Title: CYP72A67 Cytochrome P450 monooxygenase in Glycine max

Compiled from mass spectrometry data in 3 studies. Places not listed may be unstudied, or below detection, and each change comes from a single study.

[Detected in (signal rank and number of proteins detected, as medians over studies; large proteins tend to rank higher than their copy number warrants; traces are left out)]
  radicle [#700 of 3100 (1 study)]
  root [#1500 of 5500 (1 study)]
  leaf [#2100 of 7200 (1 study)]

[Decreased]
  flooding (2 days) vs non-flooded, in wild type, in roots including hypocotyl of 4-day-old soybean seedlings, cultivar Enrei: 1.8× (n=3)
  flooding (2 days) vs non-flooded, in mutant line, in roots including hypocotyl of 4-day-old soybean seedlings, flooding-tolerant mutant line: 1.6× (n=3)